Xenopus tropicalis psmd8 (26S proteasome non-ATPase regulatory subunit 8)

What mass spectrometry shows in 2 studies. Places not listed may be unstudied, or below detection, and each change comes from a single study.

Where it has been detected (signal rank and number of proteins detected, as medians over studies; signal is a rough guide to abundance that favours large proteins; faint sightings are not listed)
• toe tip with claw | no. 860 of 2100 (1 study)
• embryo | no. 860 of 1900 (1 study)
• toe tip | no. 1100 of 2300 (1 study)
• back skin | no. 1200 of 2100 (1 study)